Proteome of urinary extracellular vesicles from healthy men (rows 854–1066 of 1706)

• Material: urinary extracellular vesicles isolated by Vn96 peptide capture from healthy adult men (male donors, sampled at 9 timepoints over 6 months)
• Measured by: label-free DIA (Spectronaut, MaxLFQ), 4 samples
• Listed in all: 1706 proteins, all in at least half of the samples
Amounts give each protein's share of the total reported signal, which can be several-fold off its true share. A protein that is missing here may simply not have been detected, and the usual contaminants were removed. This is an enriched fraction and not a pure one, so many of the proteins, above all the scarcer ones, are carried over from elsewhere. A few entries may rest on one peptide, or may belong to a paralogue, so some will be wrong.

gene,description,share (%),found_in,usual_location
GDI1,Rab GDP dissociation inhibitor alpha,0.02,4/4,cytoplasm and Golgi
SERPINB6,Serpin B6,0.02,4/4,cytoplasm
MYL12B,Myosin regulatory light chain 12B,0.02,4/4,
ANXA1,Annexin A1,0.02,4/4,nucleus and cytoplasm
TOLLIP,Toll-interacting protein,0.02,4/4,cytoplasm and endosome
ATIC,Bifunctional purine biosynthesis protein ATIC,0.02,4/4,cytoplasm and cytosol
ADGRF5,Adhesion G protein-coupled receptor F5,0.02,4/4,cell membrane
FGG,Fibrinogen gamma chain,0.02,4/4,secreted
GK,Glycerol kinase,0.02,4/4,mitochondrion and nucleus
FXYD2,Sodium/potassium-transporting ATPase subunit gamma,0.02,4/4,membrane
SFRP1,Secreted frizzled-related protein 1,0.02,3/4,secreted
CRIM1,Cysteine-rich motor neuron 1 protein,0.02,4/4,secreted and cell membrane
MCAM,Cell surface glycoprotein MUC18,0.02,4/4,membrane
POTEI,POTE ankyrin domain family member I,0.02,2/4,
VPS37B,Vacuolar protein sorting-associated protein 37B,0.02,4/4,late endosome membrane
MXRA5,Matrix-remodeling-associated protein 5,0.02,4/4,secreted
PCK1,"Phosphoenolpyruvate carboxykinase, cytosolic [GTP]",0.02,4/4,cytoplasm and cytosol
ASL,Argininosuccinate lyase,0.02,4/4,
UAP1L1,UDP-N-acetylhexosamine pyrophosphorylase-like protein 1,0.02,4/4,
B3GNT8,"UDP-GlcNAc:betaGal beta-1,3-N-acetylglucosaminyltransferase 8",0.02,4/4,Golgi
RAN,GTP-binding nuclear protein Ran,0.02,4/4,nucleus and cytoplasm
GSR,"Glutathione reductase, mitochondrial",0.019,4/4,mitochondrion and cytoplasm
EPHB4,Ephrin type-B receptor 4,0.019,4/4,cell membrane
CNTFR,Ciliary neurotrophic factor receptor subunit alpha,0.019,4/4,cell membrane
CTDSP1,Carboxy-terminal domain RNA polymerase II polypeptide A small phosphatase 1,0.019,4/4,nucleus
CLIC4,Chloride intracellular channel protein 4,0.019,4/4,cytoplasm and cytoskeleton
PI16,Peptidase inhibitor 16,0.019,4/4,secreted
PACSIN2,Protein kinase C and casein kinase substrate in neurons protein 2,0.019,4/4,cytoplasm and cytoskeleton
ANGPTL1,Angiopoietin-related protein 1,0.019,4/4,secreted
NDRG1,Protein NDRG1,0.019,4/4,cytoplasm and cytosol
PDGFRB,Platelet-derived growth factor receptor beta,0.019,4/4,cell membrane and cytoplasmic vesicle
ATF6B,Cyclic AMP-dependent transcription factor ATF-6 beta,0.019,4/4,endoplasmic reticulum and nucleus
YWHAH,14-3-3 protein eta,0.019,4/4,
PKD2,Polycystin-2,0.019,4/4,cell projection and cilium membrane
TALDO1,Transaldolase,0.019,4/4,nucleus and cytoplasm
CORO1B,Coronin-1B,0.019,4/4,cytoplasm and cytoskeleton
IGLV3-25,Immunoglobulin lambda variable 3-25,0.019,4/4,secreted and cell membrane
ATP6V1H,V-type proton ATPase subunit H,0.019,4/4,cytoplasmic vesicle and clathrin-coated vesicle membrane
PTPA,Serine/threonine-protein phosphatase 2A activator,0.019,4/4,cytoplasm and nucleus
GRN,Progranulin,0.019,4/4,secreted and lysosome
NAAA,N-acylethanolamine-hydrolyzing acid amidase,0.019,4/4,lysosome and membrane
HBD,Hemoglobin subunit delta,0.019,4/4,
ARL13B,ADP-ribosylation factor-like protein 13B,0.019,4/4,cell projection and cilium membrane
UBTD1,Ubiquitin domain-containing protein 1,0.019,4/4,
UGDH,UDP-glucose 6-dehydrogenase,0.019,4/4,
SLC6A13,Sodium- and chloride-dependent GABA transporter 2,0.019,4/4,cell membrane and basolateral cell membrane
CD248,Endosialin,0.019,4/4,membrane
MVB12B,Multivesicular body subunit 12B,0.019,4/4,endosome and late endosome membrane
LNPEP,Leucyl-cystinyl aminopeptidase,0.019,4/4,cell membrane and secreted
TSPAN1,Tetraspanin-1,0.019,4/4,cell membrane and lysosome
CAB39,Calcium-binding protein 39,0.019,4/4,cytoplasm
ANXA6,Annexin A6,0.019,4/4,cytoplasm and melanosome
S100A9,Protein S100-A9,0.019,4/4,secreted and cytoplasm
CCT2,T-complex protein 1 subunit beta,0.019,4/4,cytoplasm
C1S,Complement C1s subcomponent,0.019,4/4,secreted and cell surface
UPK3A,Uroplakin-3a,0.019,4/4,endoplasmic reticulum
CYB561,Transmembrane ascorbate-dependent reductase CYB561,0.018,4/4,cytoplasmic vesicle and secretory vesicle
MAPK1,Mitogen-activated protein kinase 1,0.018,4/4,cytoplasm and cytoskeleton
ANXA13,Annexin A13,0.018,4/4,apical cell membrane and cell membrane
APEH,Acylamino-acid-releasing enzyme,0.018,4/4,cytoplasm
COMP,Cartilage oligomeric matrix protein,0.018,4/4,secreted and extracellular space
HGS,Hepatocyte growth factor-regulated tyrosine kinase substrate,0.018,4/4,cytoplasm and early endosome membrane
CAPG,Macrophage-capping protein,0.018,4/4,nucleus and cytoplasm
TXNDC17,Thioredoxin domain-containing protein 17,0.018,4/4,cytoplasm
DNM2,Dynamin-2,0.018,4/4,cytoplasm and cytoskeleton
IGHV3-7,Immunoglobulin heavy variable 3-7,0.018,4/4,secreted and cell membrane
VCP,Transitional endoplasmic reticulum ATPase,0.018,4/4,cytoplasm and cytosol
GFUS,GDP-L-fucose synthase,0.018,4/4,
PSMB7,Proteasome subunit beta type-7,0.018,4/4,cytoplasm and nucleus
PTGR2,Prostaglandin reductase 2,0.018,3/4,cytoplasm
HSPD1,"60 kDa heat shock protein, mitochondrial",0.018,4/4,mitochondrion
SEMA4B,Semaphorin-4B,0.018,4/4,membrane
ATP6V1C1,V-type proton ATPase subunit C 1,0.018,4/4,cytoplasmic vesicle and secretory vesicle
KPNB1,Importin subunit beta-1,0.018,4/4,cytoplasm and nucleus
PNP,Purine nucleoside phosphorylase,0.018,4/4,cytoplasm
TMEM176B,Transmembrane protein 176B,0.018,4/4,nucleus
H1-4,Histone H1.4,0.018,4/4,nucleus and chromosome
SLC39A4,Zinc transporter ZIP4,0.018,4/4,cell membrane and recycling endosome membrane
MAMDC2,MAM domain-containing protein 2,0.018,4/4,secreted and extracellular space
PDXP,Chronophin,0.018,4/4,cytoplasm and cytosol
F9,Coagulation factor IX,0.018,4/4,secreted
ULK3,Serine/threonine-protein kinase ULK3,0.018,4/4,cytoplasm
PPP2R1A,Serine/threonine-protein phosphatase 2A 65 kDa regulatory subunit A alpha isoform,0.018,4/4,cytoplasm and nucleus
TYMP,Thymidine phosphorylase,0.018,4/4,
CTSS,Cathepsin S,0.018,4/4,lysosome and secreted
ATP6V1D,V-type proton ATPase subunit D,0.018,4/4,membrane and cytoplasmic vesicle
CFD,Complement factor D,0.018,4/4,secreted
RAB4B,Ras-related protein Rab-4B,0.017,4/4,cell membrane and early endosome membrane
ARPC1A,Actin-related protein 2/3 complex subunit 1A,0.017,4/4,cytoplasm and cytoskeleton
RHOF,Rho-related GTP-binding protein RhoF,0.017,4/4,cell membrane and cytoplasm
GPT,Alanine aminotransferase 1,0.017,4/4,cytoplasm
POMGNT1,"Protein O-linked-mannose beta-1,2-N-acetylglucosaminyltransferase 1",0.017,4/4,Golgi
KRT18,"Keratin, type I cytoskeletal 18",0.017,4/4,nucleus and cytoplasm
LGALS7,Galectin-7,0.017,4/4,cytoplasm and nucleus
LBP,Lipopolysaccharide-binding protein,0.017,4/4,secreted and cytoplasmic granule membrane
FAM3C,Protein FAM3C,0.017,4/4,secreted and cytoplasmic vesicle
MTHFD1,"C-1-tetrahydrofolate synthase, cytoplasmic",0.017,4/4,cytoplasm
RAB21,Ras-related protein Rab-21,0.017,4/4,endoplasmic reticulum and Golgi
CIB1,Calcium and integrin-binding protein 1,0.017,4/4,membrane and cell membrane
KRT19,"Keratin, type I cytoskeletal 19",0.017,4/4,
CCT5,T-complex protein 1 subunit epsilon,0.017,4/4,cytoplasm and cytoskeleton
SVIP,Small VCP/p97-interacting protein,0.017,4/4,membrane and smooth endoplasmic reticulum membrane
PALS1,Protein PALS1,0.017,4/4,Golgi and cell membrane
TAOK3,Serine/threonine-protein kinase TAO3,0.017,4/4,cytoplasm and cell membrane
CC2D1A,Coiled-coil and C2 domain-containing protein 1A,0.017,4/4,cytoplasm and nucleus
RHOB,Rho-related GTP-binding protein RhoB,0.017,4/4,late endosome membrane and cell membrane
AKR7A2,Aflatoxin B1 aldehyde reductase member 2,0.017,4/4,mitochondrion and Golgi
HAGH,"Hydroxyacylglutathione hydrolase, mitochondrial",0.017,4/4,mitochondrion and cytoplasm
DNAJA2,DnaJ homolog subfamily A member 2,0.017,4/4,membrane
USP5,Ubiquitin carboxyl-terminal hydrolase 5,0.017,4/4,cytoplasm and stress granule
GPR180,Integral membrane protein GPR180,0.016,4/4,membrane
SCRN1,Secernin-1,0.016,4/4,cytoplasm
MFGE8,Lactadherin,0.016,4/4,membrane and secreted
CRB2,Protein crumbs homolog 2,0.016,4/4,apical cell membrane and cytoplasm
PSMD8,26S proteasome non-ATPase regulatory subunit 8,0.016,4/4,
SLC5A9,Sodium/glucose cotransporter 4,0.016,4/4,cell membrane
TAGLN2,Transgelin-2,0.016,4/4,
HK3,Hexokinase-3,0.016,4/4,
RNPEP,Aminopeptidase B,0.016,4/4,secreted
PTGR1,Prostaglandin reductase 1,0.016,4/4,cytoplasm
GPLD1,Phosphatidylinositol-glycan-specific phospholipase D,0.016,4/4,secreted
ACTR2,Actin-related protein 2,0.016,4/4,cytoplasm and cytoskeleton
KLK2,Kallikrein-2,0.016,3/4,
ITIH2,Inter-alpha-trypsin inhibitor heavy chain H2,0.016,4/4,secreted
TTC38,Tetratricopeptide repeat protein 38,0.016,4/4,
RPSA,Small ribosomal subunit protein uS2,0.016,4/4,cell membrane and cytoplasm
ACTN4,Alpha-actinin-4,0.016,4/4,nucleus and cytoplasm
LAMC1,Laminin subunit gamma-1,0.016,4/4,secreted and extracellular space
YWHAQ,14-3-3 protein theta,0.016,4/4,cytoplasm
CAPN2,Calpain-2 catalytic subunit,0.016,4/4,cytoplasm and cell membrane
TMEM30A,Cell cycle control protein 50A,0.016,3/4,membrane and cell membrane
STX3,Syntaxin-3,0.016,4/4,apical cell membrane and nucleus
PSMA6,Proteasome subunit alpha type-6,0.016,4/4,cytoplasm and nucleus
PNMA3,Paraneoplastic antigen Ma3,0.016,4/4,nucleus and nucleolus
PLCD1,"1-phosphatidylinositol 4,5-bisphosphate phosphodiesterase delta-1",0.016,4/4,
SYTL1,Synaptotagmin-like protein 1,0.016,4/4,cell membrane
NRXN3,Neurexin-3-beta,0.016,4/4,presynaptic cell membrane
GDA,Guanine deaminase,0.016,4/4,
SLC17A5,Sialin,0.016,3/4,basolateral cell membrane and cytoplasmic vesicle
HPN,Serine protease hepsin,0.016,4/4,cell membrane and apical cell membrane
ARHGAP1,Rho GTPase-activating protein 1,0.016,4/4,cytoplasm
EPHX1,Epoxide hydrolase 1,0.016,4/4,microsome membrane and endoplasmic reticulum
MMP7,Matrilysin,0.016,4/4,secreted and extracellular space
GATD1,Glutamine amidotransferase-like class 1 domain-containing protein 1,0.016,4/4,secreted and early endosome
LYPLAL1,Lysophospholipase-like protein 1,0.016,4/4,cytoplasm and cytosol
ST3GAL4,"CMP-N-acetylneuraminate-beta-galactosamide-alpha-2,3-sialyltransferase 4",0.016,4/4,Golgi and secreted
PCBD1,Pterin-4-alpha-carbinolamine dehydratase,0.016,3/4,cytoplasm and nucleus
CNTN1,Contactin-1,0.016,4/4,cell membrane
GK2,Glycerol kinase 2,0.016,4/4,mitochondrion and cytoplasm
TREH,Trehalase,0.016,4/4,cell membrane
UPB1,Beta-ureidopropionase,0.016,4/4,cytoplasm
CCT4,T-complex protein 1 subunit delta,0.016,4/4,cytoplasm and melanosome
WASL,Actin nucleation-promoting factor WASL,0.015,4/4,cytoplasm and cytoskeleton
IGLV2-18,Immunoglobulin lambda variable 2-18,0.015,3/4,secreted and cell membrane
DDB1,DNA damage-binding protein 1,0.015,4/4,cytoplasm and nucleus
GLOD4,Glyoxalase domain-containing protein 4,0.015,4/4,mitochondrion
GET3,ATPase GET3,0.015,4/4,cytoplasm and endoplasmic reticulum
CA14,Carbonic anhydrase 14,0.015,4/4,membrane
TXN,Thioredoxin,0.015,4/4,nucleus and cytoplasm
OTUB1,Ubiquitin thioesterase OTUB1,0.015,4/4,cytoplasm
ANGPTL3,Angiopoietin-related protein 3,0.015,4/4,secreted and cell projection
PGP,Glycerol-3-phosphate phosphatase,0.015,4/4,
PTPN11,Tyrosine-protein phosphatase non-receptor type 11,0.015,4/4,cytoplasm and nucleus
CYFIP1,Cytoplasmic FMR1-interacting protein 1,0.015,4/4,cytoplasm and perinuclear region
CCT6A,T-complex protein 1 subunit zeta,0.015,4/4,cytoplasm
STARD10,START domain-containing protein 10,0.015,4/4,cell projection and cilium
VPS9D1,VPS9 domain-containing protein 1,0.015,4/4,
SPINT2,Kunitz-type protease inhibitor 2,0.015,4/4,cell membrane and cytoplasm
RAB43,Ras-related protein Rab-43,0.015,4/4,cytoplasmic vesicle and phagosome
NPL,N-acetylneuraminate lyase,0.015,3/4,cytoplasm
UFC1,Ubiquitin-fold modifier-conjugating enzyme 1,0.015,4/4,
ABI1,Abl interactor 1,0.015,4/4,cytoplasm and nucleus
PITPNB,Phosphatidylinositol transfer protein beta isoform,0.015,4/4,Golgi and endoplasmic reticulum
GPM6B,Neuronal membrane glycoprotein M6-b,0.015,3/4,cell membrane
MAP2K1,Dual specificity mitogen-activated protein kinase kinase 1,0.015,4/4,cytoplasm and cytoskeleton
ERAP1,Endoplasmic reticulum aminopeptidase 1,0.015,4/4,endoplasmic reticulum
ASPA,Aspartoacylase,0.015,4/4,cytoplasm and nucleus
PSMA1,Proteasome subunit alpha type-1,0.015,4/4,cytoplasm and nucleus
ITGAV,Integrin alpha-V,0.015,4/4,cell membrane and cell junction
MADCAM1,Mucosal addressin cell adhesion molecule 1,0.015,4/4,membrane
ADGRL1,Adhesion G protein-coupled receptor L1,0.015,4/4,cell membrane and cell projection
ITPA,Inosine triphosphate pyrophosphatase,0.015,4/4,cytoplasm
IFITM1,Interferon-induced transmembrane protein 1,0.015,4/4,cell membrane and lysosome
TRIM47,E3 ubiquitin-protein ligase TRIM47,0.015,4/4,cytoplasm and nucleus
MAN2A2,Alpha-mannosidase 2x,0.015,4/4,Golgi
MDH2,"Malate dehydrogenase, mitochondrial",0.015,4/4,mitochondrion
CMPK1,UMP-CMP kinase,0.015,4/4,nucleus and cytoplasm
SLC25A5,ADP/ATP translocase 2,0.015,4/4,mitochondrion and membrane
BRK1,Protein BRICK1,0.015,4/4,cytoplasm and cytoskeleton
ACP1,Low molecular weight phosphotyrosine protein phosphatase,0.014,4/4,cytoplasm
DDTL,D-dopachrome decarboxylase-like protein,0.014,3/4,cytoplasm
GNA13,Guanine nucleotide-binding protein subunit alpha-13,0.014,4/4,cell membrane and melanosome
NHERF2,Na(+)/H(+) exchange regulatory cofactor NHE-RF2,0.014,4/4,endomembrane system and nucleus
MAPK3,Mitogen-activated protein kinase 3,0.014,4/4,cytoplasm and nucleus
DNAJC3,DnaJ homolog subfamily C member 3,0.014,4/4,endoplasmic reticulum
ALAD,Delta-aminolevulinic acid dehydratase,0.014,4/4,cytoplasm and cytosol
VWA1,von Willebrand factor A domain-containing protein 1,0.014,4/4,secreted and extracellular space
TPST1,Protein-tyrosine sulfotransferase 1,0.014,4/4,Golgi
AMIGO1,Amphoterin-induced protein 1,0.014,4/4,cell membrane and perikaryon
AKR7A3,Aldo-keto reductase family 7 member A3,0.014,4/4,cytoplasm
TBC1D10A,TBC1 domain family member 10A,0.014,4/4,cell projection and microvillus
PTP4A2,Protein tyrosine phosphatase type IVA 2,0.014,3/4,cell membrane and early endosome
AHCYL1,S-adenosylhomocysteine hydrolase-like protein 1,0.014,4/4,endoplasmic reticulum and cytoplasm
ANXA7,Annexin A7,0.014,4/4,
FCN2,Ficolin-2,0.014,4/4,secreted
CD38,ADP-ribosyl cyclase/cyclic ADP-ribose hydrolase 1,0.014,4/4,cell surface and membrane
YKT6,Synaptobrevin homolog YKT6,0.014,4/4,cytoplasm and cytosol
PPCS,Phosphopantothenate--cysteine ligase,0.014,4/4,
CSTB,Cystatin-B,0.014,4/4,cytoplasm and nucleus
ARHGEF10L,Rho guanine nucleotide exchange factor 10-like protein,0.014,4/4,cytoplasm
ECHDC1,Ethylmalonyl-CoA decarboxylase,0.014,4/4,cytoplasm and cytosol
CAPZA1,F-actin-capping protein subunit alpha-1,0.014,4/4,cytoplasm and cytoskeleton
ARHGAP18,Rho GTPase-activating protein 18,0.014,4/4,cytoplasm